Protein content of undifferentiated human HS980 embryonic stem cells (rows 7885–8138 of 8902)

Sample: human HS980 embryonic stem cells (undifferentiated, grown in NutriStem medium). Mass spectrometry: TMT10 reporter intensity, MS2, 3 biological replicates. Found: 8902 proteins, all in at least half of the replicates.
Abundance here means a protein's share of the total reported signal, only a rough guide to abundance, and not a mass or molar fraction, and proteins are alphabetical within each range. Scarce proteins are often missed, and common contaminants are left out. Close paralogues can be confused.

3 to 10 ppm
- A0A2R8Y611
- ATP-binding cassette sub-family C member 10 (ABCC10) [Q5T3U5]
- Long-chain specific acyl-CoA dehydrogenase, mitochondrial (ACADL) [P28330]
- Acyl-coenzyme A thioesterase 11 (ACOT11) [Q8WXI4]
- Actin maturation protease (ACTMAP) [Q5BKX5]
- Actin-related protein 3B (ACTR3B) [Q9P1U1]
- tRNA-specific adenosine deaminase 2 (ADAT2) [Q7Z6V5]
- Adhesion G protein-coupled receptor A3 (ADGRA3) [Q8IWK6]
- Latrophilin-3 (ADGRL3) [E7EMR3]
- Angiopoietin-related protein 3 (ANGPTL3) [Q9Y5C1]
- Ankyrin repeat domain-containing protein 13C (ANKRD13C) [Q8N6S4]
- Ankyrin repeat domain-containing protein 54 (ANKRD54) [Q6NXT1]
- Amyloid-beta A4 precursor protein-binding family A member 3 (APBA3) [O96018]
- DNA dC->dU-editing enzyme APOBEC-3B (APOBEC3B) [Q9UH17]
- Rho guanine nucleotide exchange factor 28 (ARHGEF28) [Q8N1W1]
- Armadillo repeat-containing X-linked protein 5 (ARMCX5) [Q6P1M9]
- Arylsulfatase K (ARSK) [Q6UWY0]
- Ankyrin repeat and SOCS box protein 6 (ASB6) [Q9NWX5]
- Polyamine-transporting ATPase 13A2 (ATP13A2) [Q9NQ11]
- Plasma membrane calcium-transporting ATPase 3 (ATP2B3) [Q16720]
- Probable phospholipid-transporting ATPase IIB (ATP9B) [O43861]
- Ataxin-7-like protein 3 (ATXN7L3) [Q14CW9]
- Bcl2-associated agonist of cell death (BAD) [Q92934]
- BBSome complex member BBS1 (BBS1) [Q8NFJ9]
- BLOC-1-related complex subunit 8 (BORCS8) [Q96FH0]
- Bromodomain and WD repeat-containing protein 1 (BRWD1) [Q9NSI6]
- BTB/POZ domain-containing protein 9 (BTBD9) [Q96Q07]
- Uncharacterized protein C1orf21 (C1orf21) [Q9H246]
- Uncharacterized protein C6orf47 (C6orf47) [O95873]
- Calpain-15 (CAPN15) [O75808]
- Protein CBFA2T2 (CBFA2T2) [O43439]
- Coiled-coil domain-containing protein 102A (CCDC102A) [Q96A19]
- Coiled-coil domain-containing protein 18 (CCDC18) [Q5T9S5]
- Centriolar coiled-coil protein of 110 kDa (CCP110) [O43303]
- Tumor necrosis factor receptor superfamily member 5 (CD40) [P25942]
- CDAN1-interacting nuclease 1 (CDIN1) [Q9Y2V0]
- Cyclin-dependent kinase inhibitor 1B (CDKN1B) [P46527]
- CCAAT/enhancer-binding protein alpha (CEBPA) [P49715]
- Centromere protein L (CENPL) [Q8N0S6]
- Centrosomal protein of 83 kDa (CEP83) [Q9Y592]
- Carbohydrate sulfotransferase 3 (CHST3) [Q7LGC8]
- Carbohydrate sulfotransferase 6 (CHST6/CHST5) [Q9GZX3]
- Cartilage intermediate layer protein 1 (CILP) [O75339]
- Claudin domain-containing protein 1 (CLDND1) [D6RAZ7]
- Calmegin (CLGN) [O14967]
- Citramalyl-CoA lyase, mitochondrial (CLYBL) [Q8N0X4]
- Nuclear envelope phosphatase-regulatory subunit 1 (CNEP1R1) [Q8N9A8]
- Cytochrome c oxidase assembly factor 4 homolog, mitochondrial (COA4) [Q9NYJ1]
- Cytochrome c oxidase assembly factor 5 (COA5) [Q86WW8]
- Ubiquinone biosynthesis monooxygenase COQ6, mitochondrial (COQ6) [Q9Y2Z9]
- Cytoplasmic polyadenylation element-binding protein 4 (CPEB4) [Q17RY0]
- Cyclic AMP-responsive element-binding protein 3-like protein 1 (CREB3L1) [Q96BA8]
- Casein kinase I isoform gamma-1 (CSNK1G1) [Q9HCP0]
- Di-N-acetylchitobiase (CTBS) [Q01459]
- Cytochrome P450 2U1 (CYP2U1) [Q7Z449]
- Death-associated protein kinase 2 (DAPK2) [Q9UIK4]
- Serine/threonine-protein kinase DCLK2 (DCLK2) [Q8N568]
- DCN1-like protein 4 (DCUN1D4) [Q92564]
- DENN domain-containing protein 2C (DENND2C) [Q68D51]
- DENN domain-containing protein 4B (DENND4B) [O75064]
- Derlin-2 (DERL2) [Q9GZP9]
- Short-chain dehydrogenase/reductase 3 (DHRS3) [O75911]
- Doublesex- and mab-3-related transcription factor A1 (DMRTA1) [Q5VZB9]
- Dystrophia myotonica WD repeat-containing protein (DMWD) [Q09019]
- Axonemal dynein light intermediate polypeptide 1 (DNALI1) [O14645]
- Dynamin-1 (DNM1) [Q05193]
- Histone-lysine N-methyltransferase, H3 lysine-79 specific (DOT1L) [Q8TEK3]
- Zinc finger protein neuro-d4 (DPF1) [Q92782]
- Cytoplasmic dynein 2 intermediate chain 2 (DYNC2I2) [Q96EX3]
- EGF-containing fibulin-like extracellular matrix protein 2 (EFEMP2) [O95967]
- Ephrin-B3 (EFNB3) [Q15768]
- Eukaryotic translation initiation factor 2-alpha kinase 1 (EIF2AK1) [Q9BQI3]
- Endonuclease G, mitochondrial (ENDOG) [Q14249]
- Endosome-associated-trafficking regulator 1 (ENTR1) [Q96C92]
- Coagulation factor XI (F11) [P03951]
- Protein FAM118A (FAM118A) [Q9NWS6]
- Protein FAM161A (FAM161A) [Q3B820]
- Protein FAM204A (FAM204A) [Q9H8W3]
- Protein FAM8A1 (FAM8A1) [Q9UBU6]
- E3 ubiquitin-protein ligase FANCL (FANCL) [Q9NW38]
- F-box/LRR-repeat protein 2 (FBXL2) [Q9UKC9]
- F-box only protein 42 (FBXO42) [Q6P3S6]
- F-box only protein 44 (FBXO44) [Q9H4M3]
- FYVE, RhoGEF and PH domain-containing protein 3 (FGD3) [Q5JSP0]
- Frizzled-6 (FZD6) [O60353]
- Glucose-fructose oxidoreductase domain-containing protein 2 (GFOD2) [Q3B7J2]
- G kinase-anchoring protein 1 (GKAP1) [Q5VSY0]
- Transcriptional activator GLI3 (GLI3) [P10071]
- Glycosylated lysosomal membrane protein (GLMP) [Q8WWB7]
- GMP reductase 1 (GMPR) [P36959]
- G patch domain and ankyrin repeat-containing protein 1 (GPANK1) [O95872]
- Integral membrane protein GPR180 (GPR180) [Q86V85]
- Melatonin-related receptor (GPR50) [Q13585]
- Protein HEG homolog 1 (HEG1) [Q9ULI3]
- Homocysteine-responsive endoplasmic reticulum-resident ubiquitin-like domain member 1 protein (HERPUD1) [Q15011]
- Holliday junction recognition protein (HJURP) [Q8NCD3]
- 4-hydroxyphenylpyruvate dioxygenase (HPD) [P32754]
- Heparan-sulfate 6-O-sulfotransferase 1 (HS6ST1) [O60243]
- Putative hydroxypyruvate isomerase (HYI) [Q5T013]
- Intraflagellar transport protein 88 homolog (IFT88) [Q13099]
- Immunoglobulin-like domain-containing receptor 2 (ILDR2) [Q71H61]
- 2-oxoglutarate and iron-dependent oxygenase JMJD4 (JMJD4) [Q9H9V9]
- Kazrin (KAZN) [Q674X7]
- Kelch repeat and BTB domain-containing protein 2 (KBTBD2) [Q8IY47]
- Small conductance calcium-activated potassium channel protein 2 (KCNN2) [Q9H2S1]
- BTB/POZ domain-containing protein KCTD1 (KCTD1) [Q719H9]
- E3 SUMO-protein ligase KIAA1586 (KIAA1586) [Q9HCI6]
- Mast/stem cell growth factor receptor Kit (KIT) [P10721]
- Krueppel-like factor 13 (KLF13) [Q9Y2Y9]
- KICSTOR complex protein kaptin (KPTN) [Q9Y664]
- Protein KRBA1 (KRBA1) [A5PL33]
- Leptin receptor overlapping transcript-like 1 (LEPROTL1) [O95214]
- LIM and senescent cell antigen-like-containing domain protein 2 (LIMS2) [Q7Z4I7]
- Lysyl oxidase homolog 3 (LOXL3) [P58215]
- Acyl-CoA:lysophosphatidylglycerol acyltransferase 1 (LPGAT1) [Q92604]
- LysM and putative peptidoglycan-binding domain-containing protein 3 (LYSMD3) [Q7Z3D4]
- Melanoma-associated antigen E1 (MAGEE1) [Q9HCI5]
- Mannosyl-oligosaccharide 1,2-alpha-mannosidase IC (MAN1C1) [Q9NR34]
- Microtubule-associated protein 1 light chain 3 alpha (MAP1LC3A) [Q9H492]
- MARVEL domain-containing protein 2 (MARVELD2) [Q8N4S9]
- Myelin basic protein (MBP) [P02686]
- Guanine nucleotide exchange factor DBS (MCF2L) [O15068]
- DNA helicase MCM8 (MCM8) [Q9UJA3]
- Magnesium-dependent phosphatase 1 (MDP1) [Q86V88]
- Mediator of RNA polymerase II transcription subunit 21 (MED21) [Q13503]
- tRNA N(3)-cytidine methyltransferase METTL6 (METTL6) [Q8TCB7]
- RNA-binding E3 ubiquitin-protein ligase MEX3C (MEX3C) [Q5U5Q3]
- Malignant fibrous histiocytoma-amplified sequence 1 (MFHAS1) [Q9Y4C4]
- Molybdate-anion transporter (MFSD5) [Q6N075]
- Protein MGARP (MGARP) [Q8TDB4]
- Alpha-1,6-mannosylglycoprotein 6-beta-N-acetylglucosaminyltransferase A (MGAT5) [Q09328]
- MICAL-like protein 2 (MICALL2) [Q8IY33]
- Probable E3 ubiquitin-protein ligase MID2 (MID2) [Q9UJV3]
- DNA mismatch repair protein Mlh3 (MLH3) [Q9UHC1]
- MLX-interacting protein (MLXIP) [Q9HAP2]
- Methylmalonic aciduria type A protein, mitochondrial (MMAA) [Q8IVH4]
- Ras-related protein M-Ras (MRAS) [O14807]
- Myb/SANT-like DNA-binding domain-containing protein 2 (MSANTD2) [Q6P1R3]
- Myosin light chain 4 (MYL4) [P12829]
- Nucleus accumbens-associated protein 2 (NACC2) [Q96BF6]
- N-acetylglucosamine-1-phosphodiester alpha-N-acetylglucosaminidase (NAGPA) [Q9UK23]
- Protein NATD1 (NATD1) [Q8N6N6]
- F-box only protein 50 (NCCRP1) [Q6ZVX7]
- Neurofilament light polypeptide (NEFL) [P07196]
- Neuronal growth regulator 1 (NEGR1) [Q7Z3B1]
- Nuclear factor of activated T-cells, cytoplasmic 1 (NFATC1) [O95644]
- Tumor necrosis factor receptor superfamily member 16 (NGFR) [P08138]
- Nucleoside diphosphate kinase 6 (NME6) [O75414]
- Atrial natriuretic peptide receptor 2 (NPR2) [P20594]
- Uridine diphosphate glucose pyrophosphatase NUDT14 (NUDT14) [O95848]
- Calcium release-activated calcium channel protein 1 (ORAI1) [Q96D31]
- tRNA N6-adenosine threonylcarbamoyltransferase, mitochondrial (OSGEPL1) [Q9H4B0]
- P2X purinoceptor 4 (P2RX4) [Q99571]
- Protocadherin-11 X-linked (PCDH11X/PCDH11Y) [Q9BZA7]
- Protocadherin alpha-11 (PCDHA11/PCDHA12/PCDHA1/…) [Q9Y5I1]
- Protocadherin gamma-A12 (PCDHGA12) [O60330]
- Protocadherin gamma-B5 (PCDHGB5) [Q9Y5G0]
- cGMP-inhibited 3',5'-cyclic phosphodiesterase 3B (PDE3B) [Q13370]
- [Pyruvate dehydrogenase (acetyl-transferring)] kinase isozyme 2, mitochondrial (PDK2) [Q15119]
- GPI inositol-deacylase (PGAP1) [Q75T13]
- GPI alpha-1,2-mannosyltransferase 3 (PIGB) [Q92521]
- Phosphatidylinositol N-acetylglucosaminyltransferase subunit H (PIGH) [Q14442]
- Group XIIA secretory phospholipase A2 (PLA2G12A) [Q9BZM1]
- 1-phosphatidylinositol 4,5-bisphosphate phosphodiesterase delta-3 (PLCD3) [Q8N3E9]
- Paraneoplastic antigen-like protein 8B (PNMA8B) [Q9ULN7]
- PR domain-containing protein 11 (PRDM11) [Q9NQV5]
- Protein arginine N-methyltransferase 2 (PRMT2) [P55345]
- Major prion protein (PRNP) [P04156]
- Vitamin K-dependent protein S (PROS1) [P07225]
- Proline-rich protein 15 (PRR15) [Q8IV56]
- Proteasome assembly chaperone 3 (PSMG3) [Q9BT73]
- Prostaglandin reductase 3 (PTGR3) [Q8N4Q0]
- Ras-related protein Rab-40C (RAB40C/RAB40B) [Q96S21]
- Retinoic acid-induced protein 1 (RAI1) [Q7Z5J4]
- Retinal homeobox protein Rx (RAX) [Q9Y2V3]
- Putative ribosome-binding factor A, mitochondrial (RBFA) [Q8N0V3]
- CAAX prenyl protease 2 (RCE1) [Q9Y256]
- Transcription factor RFX3 (RFX3) [P48380]
- DNA-binding protein RFX7 (RFX7) [Q2KHR2]
- Regulator of G-protein signaling 12 (RGS12) [O14924]
- Ras and Rab interactor 1 (RIN1) [Q13671]
- E3 ubiquitin-protein ligase RNF8 (RNF8) [O76064]
- E3 ubiquitin-protein ligase RNFT2 (RNFT2) [Q96EX2]
- Radical S-adenosyl methionine domain-containing protein 1, mitochondrial (RSAD1) [Q9HA92]
- Regulator of telomere elongation helicase 1 (RTEL1) [Q9NZ71]
- Reticulon-4 receptor (RTN4R) [Q9BZR6]
- RWD domain-containing protein 2A (RWDD2A) [Q9UIY3]
- Protein S100-A14 (S100A14) [Q9HCY8]
- Sterile alpha motif domain-containing protein 9 (SAMD9) [Q5K651]
- Syndecan-3 (SDC3) [O75056]
- Protein SERAC1 (SERAC1) [Q96JX3]
- Delta-sarcoglycan (SGCD) [Q92629]
- SH2B adapter protein 1 (SH2B1) [Q9NRF2]
- NAD-dependent protein deacetylase sirtuin-3, mitochondrial (SIRT3) [Q9NTG7]
- NAD-dependent protein deacetylase sirtuin-7 (SIRT7) [Q9NRC8]
- Sialin (SLC17A5) [Q9NRA2]
- Solute carrier family 25 member 44 (SLC25A44) [Q96H78]
- Equilibrative nucleobase transporter 1 (SLC43A3) [Q8NBI5]
- Solute carrier family 45 member 4 (SLC45A4) [Q5BKX6]
- Solute carrier organic anion transporter family member 2A1 (SLCO2A1) [Q92959]
- Sphingomyelin phosphodiesterase 2 (SMPD2) [O60906]
- Transcription factor Sp2 (SP2) [Q02086]
- Spermatogenesis-associated protein 20 (SPATA20) [Q8TB22]
- Spermatogenesis-associated protein 2-like protein (SPATA2L) [Q8IUW3]
- Metalloreductase STEAP2 (STEAP2) [Q8NFT2]
- Serine/threonine-protein kinase 36 (STK36) [Q9NRP7]
- Histone-lysine N-methyltransferase SUV39H2 (SUV39H2) [Q9H5I1]
- KICSTOR complex protein SZT2 (SZT2) [Q5T011]
- TAF5-like RNA polymerase II p300/CBP-associated factor-associated factor 65 kDa subunit 5L (TAF5L) [O75529]
- Tubulin epsilon and delta complex protein 1 (TEDC1) [Q86SX3]
- Tubulin epsilon and delta complex protein 2 (TEDC2) [Q7L2K0]
- TCF3 fusion partner (TFPT) [P0C1Z6]
- U6 snRNA (guanine-N(2))-methyltransferase THUMPD2 (THUMPD2) [Q9BTF0]
- TERF1-interacting nuclear factor 2 (TINF2) [Q9BSI4]
- TLC domain-containing protein 3A (TLCD3A) [Q8TBR7]
- Transmembrane and coiled-coil domains protein 1 (TMCC1) [O94876]
- Transmembrane protein 168 (TMEM168) [Q9H0V1]
- Meckelin (TMEM67) [Q5HYA8]
- Tumor necrosis factor receptor superfamily member 10D (TNFRSF10D) [Q9UBN6]
- Tumor necrosis factor receptor superfamily member 1A (TNFRSF1A) [P19438]
- Tumor protein D53 (TPD52L1) [Q16890]
- Tubulin polyglutamylase complex subunit 2 (TPGS2) [Q68CL5]
- tRNA dimethylallyltransferase (TRIT1) [Q9H3H1]
- Probable tRNA (uracil-O(2)-)-methyltransferase (TRMT44) [Q8IYL2]
- Short transient receptor potential channel 4 (TRPC4) [Q9UBN4]
- Transient receptor potential cation channel subfamily M member 7 (TRPM7) [Q96QT4]
- Tubulin--tyrosine ligase (TTL) [Q8NG68]
- Tubulin epsilon chain (TUBE1) [Q9UJT0]
- Tubby-related protein 3 (TULP3) [O75386]
- Ubiquitin-like protein 3 (UBL3) [O95164]
- Protein unc-93 homolog B1 (UNC93B1) [Q9H1C4]
- Ubiquinol-cytochrome c reductase complex assembly factor 4 (UQCC4) [Q4G0I0]
- Upstream stimulatory factor 1 (USF1) [P22415]
- Upstream stimulatory factor 2 (USF2) [Q15853]
- Ubiquitin carboxyl-terminal hydrolase 27 (USP27X) [A6NNY8]
- Ubiquitin carboxyl-terminal hydrolase 54 (USP54) [Q70EL1]
- Protein Wnt-11 (WNT11) [O96014]
- Zinc finger and BTB domain-containing protein 24 (ZBTB24) [O43167]
- Zinc finger and BTB domain-containing protein 48 (ZBTB48) [P10074]
- Zinc finger and BTB domain-containing protein 7B (ZBTB7B) [O15156]
- Zinc finger CCHC domain-containing protein 24 (ZCCHC24) [Q8N2G6]
- Zinc finger protein 264 (ZNF264) [O43296]
- Zinc finger protein 268 (ZNF268) [Q14587]
- ZNF286B [J3KS91]
- Zinc finger protein 316 (ZNF316) [A6NFI3]
- Zinc finger protein 35 (ZNF35) [P13682]
- Zinc finger protein 444 (ZNF444) [Q8N0Y2]
- Zinc finger protein 460 (ZNF460) [Q14592]
- Zinc finger protein 511 (ZNF511) [Q8NB15]
- Zinc finger protein 652 (ZNF652) [Q9Y2D9]
- Zinc finger protein 69 (ZNF69/ZNF439/ZNF440) [Q9UC07]
- Zinc finger protein 777 (ZNF777) [Q9ULD5]
- E3 ubiquitin-protein ligase ZNRF1 (ZNRF1) [Q8ND25]
- Zinc finger SWIM domain-containing protein 7 (ZSWIM7) [Q19AV6]